PF3D7_1327600 (Nicotinamide/nicotinic acid mononucleotide adenylyltransferase) in Plasmodium falciparum

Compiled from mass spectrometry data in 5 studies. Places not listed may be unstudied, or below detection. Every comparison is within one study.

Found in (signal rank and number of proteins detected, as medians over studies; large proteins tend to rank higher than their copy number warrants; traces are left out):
- cultured cells (Plasmodium falciparum with Homo sapiens)	#590 of 2600 (1 study)
- stage V gametocytes	#900 of 2300 (1 study)
- cultured cells	#2000 of 3900 (2 studies, 1600 to 2400)
- asexual blood stage (Plasmodium falciparum with Homo sapiens)	#2500 of 5900 (1 study)